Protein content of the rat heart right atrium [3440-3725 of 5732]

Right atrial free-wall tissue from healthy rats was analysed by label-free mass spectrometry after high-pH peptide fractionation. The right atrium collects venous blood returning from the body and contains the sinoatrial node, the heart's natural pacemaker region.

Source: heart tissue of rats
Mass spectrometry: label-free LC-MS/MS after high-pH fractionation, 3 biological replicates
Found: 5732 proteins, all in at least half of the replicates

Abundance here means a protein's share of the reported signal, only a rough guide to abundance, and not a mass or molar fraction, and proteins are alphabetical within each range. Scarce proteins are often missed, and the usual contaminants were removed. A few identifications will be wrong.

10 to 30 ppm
gene_name,protein_id,name
Abcg3l3,ENSRNOP00000057979,"ATP-binding cassette, subfamily G (WHITE), member 3-like 3"
Adcy5,ENSRNOP00000046488,adenylate cyclase 5
Agps,ENSRNOP00000002111,alkylglycerone phosphate synthase
Arhgef18,ENSRNOP00000062255,rho/rac guanine nucleotide exchange factor (GEF) 18
Arl6,ENSRNOP00000002293,ADP-ribosylation factor-like 6
Bcas3,ENSRNOP00000004657,breast carcinoma amplified sequence 3
C1s,ENSRNOP00000016330,"complement component 1, s subcomponent"
Cacna1c,ENSRNOP00000009268,"calcium channel, voltage-dependent, L type, alpha 1C subunit"
Car4,ENSRNOP00000003908,carbonic anhydrase 4
Cdc42ep1,A1A5P0,Cdc42 effector protein 1
Cdkn1b,ENSRNOP00000050173,cyclin-dependent kinase inhibitor 1B
Commd2,ENSRNOP00000022778,COMM domain containing 2
Crbn,Q56AP7,Protein cereblon
Cstf2,ENSRNOP00000066513,"cleavage stimulation factor, 3 pre-RNA subunit 2"
Dnajb2,ENSRNOP00000026467,"DnaJ (Hsp40) homolog, subfamily B, member 2"
Dtd1,ENSRNOP00000012510,D-tyrosyl-tRNA deacylase 1
Dusp27,ENSRNOP00000004965,dual specificity phosphatase 27 (putative)
Dyrk1a,Q63470,Dual specificity tyrosine-phosphorylation-regulated kinase 1A
Emc3,Q5U2V8,ER membrane protein complex subunit 3
F5,ENSRNOP00000031747,"coagulation factor V (proaccelerin, labile factor)"
Fah,P25093,Fumarylacetoacetase
FAM120C,ENSRNOP00000003565,family with sequence similarity 120C
Fyb1,D3ZIE4,FYN-binding protein 1
Gabarapl2,P60522,Gamma-aminobutyric acid receptor-associated protein-like 2
Gatad2b,ENSRNOP00000021502,GATA zinc finger domain containing 2B
Gfpt1,ENSRNOP00000025070,glutamine fructose-6-phosphate transaminase 1
Gmfg,ENSRNOP00000026891,"glia maturation factor, gamma"
Gng11,P61954,Guanine nucleotide-binding protein G(I)/G(S)/G(O) subunit gamma-11
Gnpda2,ENSRNOP00000002992,glucosamine-6-phosphate deaminase 2
Grn,ENSRNOP00000028557,granulin
Hexb,ENSRNOP00000044480,hexosaminidase B
Lmod2,ENSRNOP00000067847,leiomodin 2 (cardiac)
Lsm12,ENSRNOP00000028368,LSM12 homolog (S. cerevisiae)
Luc7l3,ENSRNOP00000003914,LUC7-like 3 (S. cerevisiae)
Mknk1,ENSRNOP00000061535,MAP kinase-interacting serine/threonine kinase 1
Mrm2,ENSRNOP00000050915,FtsJ RNA methyltransferase homolog 2 (E. coli)
Mrpl43,ENSRNOP00000020020,mitochondrial ribosomal protein L43
Mrrf,Q5RKI9,"Ribosome-recycling factor, mitochondrial"
Myl1,P02600,"Myosin light chain 1/3, skeletal muscle isoform"
Nelfb,ENSRNOP00000012978,negative elongation factor complex member B
Phka2,ENSRNOP00000063787,"phosphorylase kinase, alpha 2"
Plekho2,ENSRNOP00000039705,"pleckstrin homology domain containing, family O member 2"
Plin5,M0R7Z9,Perilipin-5
Pml,ENSRNOP00000042091,promyelocytic leukemia
Ppil1,ENSRNOP00000061533,peptidylprolyl isomerase (cyclophilin)-like 1
Ppp1r11,ENSRNOP00000001013,"protein phosphatase 1, regulatory (inhibitor) subunit 11"
Pros1,ENSRNOP00000064737,protein S (alpha)
Ptar1,ENSRNOP00000051656,protein prenyltransferase alpha subunit repeat containing 1
Rab22a,ENSRNOP00000061148,"RAB22A, member RAS oncogene family"
Rbpms2,B5DFF2,"RNA binding protein, mRNA processing factor 2"
Rcc1,ENSRNOP00000066003,regulator of chromosome condensation 1
Rexo2,Q5U1X1,"Oligoribonuclease, mitochondrial"
Rfc1,ENSRNOP00000003907,replication factor C (activator 1) 1
RGD1566265,ENSRNOP00000003188,similar to RIKEN cDNA 2610002M06
Srp9,ENSRNOP00000004297,signal recognition particle 9
Sssca1,ENSRNOP00000017034,Sjogren syndrome/scleroderma autoantigen 1
Stx18,ENSRNOP00000008410,syntaxin 18
Timm10b,ENSRNOP00000064088,translocase of inner mitochondrial membrane 10 homolog B
Tmem119,ENSRNOP00000000889,transmembrane protein 119
Tmod1,ENSRNOP00000013228,tropomodulin 1
Trappc9,ENSRNOP00000038503,trafficking protein particle complex 9
Ubap2,ENSRNOP00000015920,ubiquitin-associated protein 2
Usp25,ENSRNOP00000002150,ubiquitin specific peptidase 25
Vamp2,P63045,Vesicle-associated membrane protein 2
Wasl,ENSRNOP00000009261,Wiskott-Aldrich syndrome-like
Wdr13,ENSRNOP00000007464,WD repeat domain 13
Wdr48,ENSRNOP00000024172,WD repeat domain 48
Wnk2,ENSRNOP00000039118,WNK lysine deficient protein kinase 2

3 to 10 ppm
symbol,accession,protein
Aamp,ENSRNOP00000019497,"angio-associated, migratory cell protein"
Abcb1a,ENSRNOP00000011166,"ATP-binding cassette, sub-family B (MDR/TAP), member 1A"
Abhd12,Q6AYT7,Lysophosphatidylserine lipase ABHD12
Abhd18,ENSRNOP00000059389,hypothetical protein LOC499602
Ace,P47820,Angiotensin-converting enzyme
Acp2,ENSRNOP00000018620,"acid phosphatase 2, lysosomal"
Adissp,Q4KM45,Adipose-secreted signaling protein
Aebp1,A2RUV9,Adipocyte enhancer-binding protein 1
Aif1l,ENSRNOP00000013286,allograft inflammatory factor 1-like
Akr7a3,ENSRNOP00000024160,"aldo-keto reductase family 7, member A3 (aflatoxin aldehyde reductase)"
Apbb1,ENSRNOP00000024402,"amyloid beta (A4) precursor protein-binding, family B, member 1 (Fe65)"
Appl2,B4F779,DCC-interacting protein 13-beta
Arhgap21,ENSRNOP00000060787,Rho GTPase activating protein 21
Arhgap5,ENSRNOP00000047384,Rho GTPase activating protein 5
Arhgef10l,ENSRNOP00000066971,Rho guanine nucleotide exchange factor (GEF) 10-like
Arid1a,ENSRNOP00000009173,AT rich interactive domain 1A (SWI-like)
Arvcf,ENSRNOP00000047113,armadillo repeat gene deleted in velo-cardio-facial syndrome
Asb6,ENSRNOP00000031019,ankyrin repeat and SOCS box-containing 6
Atp2a3,ENSRNOP00000060212,"ATPase, Ca++ transporting, ubiquitous"
Bax,ENSRNOP00000028328,Bcl2-associated X protein
Bcas2,ENSRNOP00000025592,breast carcinoma amplified sequence 2
Brk1,ENSRNOP00000013600,"BRICK1, SCAR/WAVE actin-nucleating complex subunit"
Bysl,ENSRNOP00000067656,bystin-like
Cab39l,ENSRNOP00000016162,calcium binding protein 39-like
Calcoco1,Q66HR5,Calcium-binding and coiled-coil domain-containing protein 1
Card19,ENSRNOP00000022203,similar to RIKEN cDNA 1110007C09
Cdc23,ENSRNOP00000035675,cell division cycle 23
Cdipt,ENSRNOP00000013691,CDP-diacylglycerol--inositol 3-phosphatidyltransferase
Cgnl1,ENSRNOP00000023458,cingulin-like 1
Chid1,ENSRNOP00000026390,chitinase domain-containing protein 1-like
Chrm2,P10980,Muscarinic acetylcholine receptor M2
Clcc1,ENSRNOP00000042185,chloride channel CLIC-like 1
Cnrip1,Q5M7A7,CB1 cannabinoid receptor-interacting protein 1
Cnst,ENSRNOP00000003641,"consortin, connexin sorting protein"
Coa5,ENSRNOP00000024366,cytochrome C oxidase assembly factor 5
Cog6,ENSRNOP00000018385,component of oligomeric golgi complex 6
Col4a5,ENSRNOP00000058823,"collagen, type IV, alpha 5"
Commd8,ENSRNOP00000056274,COMM domain containing 8
Cops7b,ENSRNOP00000025411,COP9 signalosome subunit 7B
Cox7a1,ENSRNOP00000066702,Uncharacterized protein
Ctsz,Q9R1T3,Cathepsin Z
Cwf19l1,ENSRNOP00000017202,"CWF19-like 1, cell cycle control (S. pombe)"
Dbn1,ENSRNOP00000019569,drebrin 1
Dcp1a,ENSRNOP00000021473,decapping mRNA 1A
Dcun1d1,ENSRNOP00000059805,"DCN1, defective in cullin neddylation 1, domain containing 1"
Ddrgk1,ENSRNOP00000036810,DDRGK domain containing 1
Dmac2,Q5I0I4,Distal membrane-arm assembly complex protein 2
Dmtn,ENSRNOP00000016555,dematin actin binding protein
Dnajb1,ENSRNOP00000032313,"DnaJ (Hsp40) homolog, subfamily B, member 1"
Dynlt3,ENSRNOP00000004808,dynein light chain Tctex-type 3
Echdc1,ENSRNOP00000015440,enoyl CoA hydratase domain containing 1
Ehhadh,P07896,Peroxisomal bifunctional enzyme
Eif2b1,ENSRNOP00000001373,"eukaryotic translation initiation factor 2B, subunit 1 alpha"
Eloa,ENSRNOP00000059109,"transcription elongation factor B (SIII), polypeptide 3"
Endod1,ENSRNOP00000037703,endonuclease domain containing 1
ENSRNOG00000005920,ENSRNOP00000065346,Uncharacterized protein
Epn2,ENSRNOP00000039386,epsin 2
Erbin,ENSRNOP00000066263,erbb2 interacting protein
Ergic3,ENSRNOP00000044589,ERGIC and golgi 3
Ermp1,ENSRNOP00000021958,endoplasmic reticulum metallopeptidase 1
Esam,Q6AYD4,Endothelial cell-selective adhesion molecule
Etfrf1,ENSRNOP00000021284,LYR motif containing 5
Evpl,ENSRNOP00000012373,envoplakin
Faf1,ENSRNOP00000011765,Fas (TNFRSF6) associated factor 1
Fam173a,ENSRNOP00000026641,"family with sequence similarity 173, member A"
Fam98c,ENSRNOP00000053799,"family with sequence similarity 98, member C"
Fastkd2,ENSRNOP00000017281,FAST kinase domains 2
Fem1a,ENSRNOP00000067295,fem-1 homolog a (C. elegans)
Fkbp7,ENSRNOP00000015722,FK506 binding protein 7
Frmd5,ENSRNOP00000043316,FERM domain containing 5
Fsd1l,ENSRNOP00000059265,fibronectin type III and SPRY domain containing 1-like
Fut11,Q68FV3,GDP-fucose protein O-fucosyltransferase 4
Galns,Q32KJ6,N-acetylgalactosamine-6-sulfatase
Galnt1,Q10473,Polypeptide N-acetylgalactosaminyltransferase 1
Gap43,P07936,Neuromodulin
Gbp7,ENSRNOP00000032768,"similar to guanylate binding protein family, member 6"
Gga3,ENSRNOP00000060463,"golgi associated, gamma adaptin ear containing, ARF binding protein 3"
Gimap9,ENSRNOP00000038150,"GTPase, IMAP family member 9"
GLTP,B0BNM9,Glycolipid transfer protein
Gm2a,ENSRNOP00000015804,GM2 ganglioside activator
Gnai3,ENSRNOP00000026710,"guanine nucleotide binding protein (G protein), alpha inhibiting activity polypeptide 3"
Gnal,ENSRNOP00000025172,"guanine nucleotide binding protein, alpha stimulating, olfactory type"
Gns,ENSRNOP00000062823,glucosamine (N-acetyl)-6-sulfatase
Golph3,ENSRNOP00000017276,golgi phosphoprotein 3 (coat-protein)
Gpx7,ENSRNOP00000013913,glutathione peroxidase 7
Guf1,ENSRNOP00000003017,GUF1 GTPase homolog (S. cerevisiae)
Hcarg,ENSRNOP00000065036,COMM domain-containing protein 5-like
Hexa,ENSRNOP00000013747,hexosaminidase A
Hmgb3,ENSRNOP00000066102,high mobility group box 3
Hsbp1,ENSRNOP00000019443,heat shock factor binding protein 1
Hscb,ENSRNOP00000053641,HscB mitochondrial iron-sulfur cluster co-chaperone
Hspbp1,Q6IMX7,Hsp70-binding protein 1
Ilkap,ENSRNOP00000027295,integrin-linked kinase-associated serine/threonine phosphatase
Inpp4a,ENSRNOP00000024330,"inositol polyphosphate-4-phosphatase, type I"
Inpp4b,Q9QWG5,"Type II inositol 3,4-bisphosphate 4-phosphatase"
Inpp5k,ENSRNOP00000043157,inositol polyphosphate-5-phosphatase K
Ivns1abp,ENSRNOP00000003558,influenza virus NS1A binding protein
Kcmf1,ENSRNOP00000020671,potassium channel modulatory factor 1
Khdrbs3,ENSRNOP00000012753,"KH domain containing, RNA binding, signal transduction associated 3"
Klhl40,ENSRNOP00000026234,kelch-like family member 40
Lactb,ENSRNOP00000024452,"lactamase, beta"
Lipt1,ENSRNOP00000024896,lipoyltransferase 1
LOC306766,ENSRNOP00000023125,hypothetical LOC306766
LOC502894,ENSRNOP00000047922,hypothetical protein LOC502894
Lpcat3,Q5FVN0,Lysophospholipid acyltransferase 5
Lrrfip2,Q4V7E8,Leucine-rich repeat flightless-interacting protein 2
Lyz2,ENSRNOP00000007747,lysozyme C type 2
Magi1,ENSRNOP00000065881,"membrane associated guanylate kinase, WW and PDZ domain containing 1"
Masp2,ENSRNOP00000016317,mannan-binding lectin serine peptidase 2
Mast4,ENSRNOP00000067460,microtubule associated serine/threonine kinase family member 4
Mmrn1,ENSRNOP00000035433,multimerin 1
Mrpl20,ENSRNOP00000025213,mitochondrial ribosomal protein L20
Mrps14,ENSRNOP00000003460,mitochondrial ribosomal protein S14
Nck1,ENSRNOP00000020330,NCK adaptor protein 1
Ncoa5,ENSRNOP00000024214,nuclear receptor coactivator 5
Nde1,ENSRNOP00000000029,nudE neurodevelopment protein 1
Necap1,ENSRNOP00000013272,NECAP endocytosis associated 1
Nsdhl,ENSRNOP00000022985,NAD(P) dependent steroid dehydrogenase-like
Nsun2,ENSRNOP00000023641,"NOP2/Sun RNA methyltransferase family, member 2"
Ntpcr,ENSRNOP00000026965,"nucleoside-triphosphatase, cancer-related"
Nubp1,ENSRNOP00000003479,nucleotide binding protein 1
Nubpl,ENSRNOP00000029049,nucleotide binding protein-like
Nudt12,ENSRNOP00000061974,nudix (nucleoside diphosphate linked moiety X)-type motif 12
Nup107,ENSRNOP00000009203,nucleoporin 107
Nup35,ENSRNOP00000012628,nucleoporin 35
Osbpl11,ENSRNOP00000002428,oxysterol binding protein-like 11
Papln,ENSRNOP00000059411,"papilin, proteoglycan-like sulfated glycoprotein"
Pcid2,ENSRNOP00000049378,PCI domain containing 2
Pcp4l1,ENSRNOP00000004347,Purkinje cell protein 4-like 1
Pddc1,ENSRNOP00000065958,Parkinson disease 7 domain containing 1
Pgm2l1,ENSRNOP00000022963,phosphoglucomutase 2-like 1
Pik3c3,ENSRNOP00000060791,"phosphatidylinositol 3-kinase, catalytic subunit type 3"
Pik3cb,ENSRNOP00000022179,"phosphatidylinositol-4,5-bisphosphate 3-kinase, catalytic subunit beta"
Plbd2,ENSRNOP00000001872,phospholipase B domain containing 2
Plgrkt,D4ACN8,Plasminogen receptor (KT)
Plod1,ENSRNOP00000010433,"procollagen-lysine, 2-oxoglutarate 5-dioxygenase 1"
Plod3,Q5U367,Multifunctional procollagen lysine hydroxylase and glycosyltransferase LH3
Ppp1r14c,Q8R4R9,Protein phosphatase 1 regulatory subunit 14C
Ppp3cc,ENSRNOP00000012993,"protein phosphatase 3, catalytic subunit, gamma isoform"
Psme3,ENSRNOP00000027957,"proteasome (prosome, macropain) activator subunit 3 (Psme3), mRNA"
Rai14,Q5U312,Ankycorbin
Ralgapb,ENSRNOP00000020556,"Ral GTPase activating protein, beta subunit (non-catalytic)"
Rasa3,ENSRNOP00000061587,RAS p21 protein activator 3
Rb1cc1,ENSRNOP00000060201,RB1-inducible coiled-coil 1
Rbfox2,A1A5R1,RNA binding protein fox-1 homolog 2
Rbm15,ENSRNOP00000064073,RNA binding motif protein 15
Rbm17,ENSRNOP00000025550,RNA binding motif protein 17
Rbm25,ENSRNOP00000003834,RNA binding motif protein 25
Rbm26,ENSRNOP00000013255,RNA binding motif protein 26
Rbm38,ENSRNOP00000008764,RNA binding motif protein 38
Rbmxl1,ENSRNOP00000057432,"RNA binding motif protein, X-linked-like 1B"
Recql,Q6AYJ1,ATP-dependent DNA helicase Q1
Rfk,ENSRNOP00000030927,riboflavin kinase
RGD1309258,ENSRNOP00000064140,vacuolar protein sorting-associated protein 37C-like
RGD1559896,ENSRNOP00000025512,similar to RIKEN cDNA 2310022B05
RGD1564804,ENSRNOP00000009044,similar to chromosome 1 open reading frame 50
Rheb,Q62639,GTP-binding protein Rheb
Rilpl1,ENSRNOP00000001401,Rab interacting lysosomal protein-like 1
Rnase4,O55004,Ribonuclease 4
Rpa2,Q63528,Replication protein A 32 kDa subunit
Rps6ka5,ENSRNOP00000063163,"ribosomal protein S6 kinase, polypeptide 5"
Saas,ENSRNOP00000066891,proprotein convertase subtilisin/kexin type 1 inhibitor
Sdhaf2,Q5RJQ7,"Succinate dehydrogenase assembly factor 2, mitochondrial"
Selenon,ENSRNOP00000022921,"selenoprotein N, 1"
Serpinb10,ENSRNOP00000003314,"serpin peptidase inhibitor, clade B (ovalbumin), member 10"
Sf3b5,ENSRNOP00000019994,"splicing factor 3b, subunit 5"
Slc25a51,Q52KK3,Mitochondrial nicotinamide adenine dinucleotide transporter SLC25A51
Slc28a2,ENSRNOP00000034564,"solute carrier family 28 (concentrative nucleoside transporter), member 2"
Sos1,ENSRNOP00000009359,Son of sevenless homolog 1 (Drosophila)
Spcs3,ENSRNOP00000062708,signal peptidase complex subunit 3 homolog (S. cerevisiae)
Sra1,ENSRNOP00000024671,steroid receptor RNA activator 1
Src,Q9WUD9,Proto-oncogene tyrosine-protein kinase Src
Stab1,ENSRNOP00000025394,stabilin 1
Stag2,ENSRNOP00000044231,stromal antigen 2
Stambp,Q8R424,STAM-binding protein
Stau2,Q68SB1,Double-stranded RNA-binding protein Staufen homolog 2
Steap3,ENSRNOP00000064137,"STEAP family member 3, metalloreductase"
Sts,ENSRNOP00000043915,"steroid sulfatase (microsomal), isozyme S"
Stxbp6,ENSRNOP00000005618,syntaxin binding protein 6 (amisyn)
Sugp2,ENSRNOP00000027457,SURP and G patch domain containing 2
Sun1,ENSRNOP00000045984,Sad1 and UNC84 domain containing 1
Syne2,ENSRNOP00000007070,Uncharacterized protein
Tapt1,ENSRNOP00000004274,transmembrane anterior posterior transformation 1
Tax1bp1,Q66HA4,Tax1-binding protein 1 homolog
Tbc1d5,ENSRNOP00000014171,"TBC1 domain family, member 5"
Tbcel,ENSRNOP00000056698,tubulin folding cofactor E-like
Tcf4,ENSRNOP00000020431,transcription factor 4
Tdrd3,ENSRNOP00000012440,tudor domain containing 3
Tefm,ENSRNOP00000005325,"transcription elongation factor, mitochondrial"
Tmcc3,ENSRNOP00000010316,transmembrane and coiled-coil domain family 3
Tmem14c,ENSRNOP00000020737,transmembrane protein 14C
Tmem2,ENSRNOP00000063313,transmembrane protein 2
Tmem70,ENSRNOP00000008680,transmembrane protein 70
Tmtc3,ENSRNOP00000037617,transmembrane and tetratricopeptide repeat containing 3
Top3a,ENSRNOP00000061212,topoisomerase (DNA) III alpha
Tor1aip2,Q6P752,Torsin-1A-interacting protein 2
Treml1,ENSRNOP00000018138,triggering receptor expressed on myeloid cells-like 1
Trio,ENSRNOP00000016784,trio Rho guanine nucleotide exchange factor
Trmu,B1WC37,Mitochondrial tRNA-specific 2-thiouridylase 1
Tsc22d1,P62501,TSC22 domain family protein 1
Ttc17,B5DEL3,Tetratricopeptide repeat protein 17
Tuba8,Q6AY56,Tubulin alpha-8 chain
Tubb6,ENSRNOP00000024947,"tubulin, beta 6 class V"
Txlna,ENSRNOP00000064617,taxilin alpha
U2surp,ENSRNOP00000048365,U2 snRNP-associated SURP domain containing
Ubl5,ENSRNOP00000027749,ubiquitin-like 5
Ubtf,P25977,Nucleolar transcription factor 1
Ubxn6,ENSRNOP00000066490,UBX domain protein 6
Usp39,ENSRNOP00000015563,ubiquitin specific peptidase 39
Vav2,ENSRNOP00000009893,vav 2 guanine nucleotide exchange factor
Vps18,ENSRNOP00000018717,vacuolar protein sorting 18 homolog (S. cerevisiae)
Vps51,ENSRNOP00000028495,vacuolar protein sorting 51 homolog (S. cerevisiae)
Wdr11,ENSRNOP00000027704,WD repeat domain 11
Wdr45b,ENSRNOP00000051801,WD repeat domain 45B
Yes1,ENSRNOP00000053093,Yamaguchi sarcoma viral (v-yes) oncogene homolog 1
Zer1,ENSRNOP00000032154,"zyg-11 related, cell cycle regulator"
Zng1,Q99MB4,Zinc-regulated GTPase metalloprotein activator 1
Zyg11b,ENSRNOP00000014436,"zyg-11 family member B, cell cycle regulator"